# A0A0D9S0A4 (Rab5 GDP/GTP exchange factor) in Chlorocebus sabaeus

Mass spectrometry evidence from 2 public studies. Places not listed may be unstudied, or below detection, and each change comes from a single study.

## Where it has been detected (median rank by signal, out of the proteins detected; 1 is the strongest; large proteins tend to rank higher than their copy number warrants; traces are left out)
Vero E6 cells (Chlorocebus sabaeus with Severe acute respiratory syndrome coronavirus 2) [no. 3500 of 6100 (1 study)]
Vero E6 cells [no. 3500 of 6100 (1 study)]
COS-7 cells [no. 4300 of 7900 (1 study)]